Cpr97Eb, Cuticular protein 97Eb in Drosophila melanogaster

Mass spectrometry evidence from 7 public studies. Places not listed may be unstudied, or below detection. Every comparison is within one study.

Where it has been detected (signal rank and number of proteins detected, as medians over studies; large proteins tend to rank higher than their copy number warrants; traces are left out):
- head [no. 930 of 5300 (3 studies, 330 to 1800)]
- whole body [no. 1400 of 4900 (2 studies, 1300 to 1600)]
- larva [no. 2100 of 5100 (2 studies, 1900 to 2300)]
- prepupa [no. 3100 of 6900 (1 study)]

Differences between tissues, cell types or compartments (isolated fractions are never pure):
- jump muscle vs flight muscle — Drosophila melanogaster — 1.3-fold higher (n=2)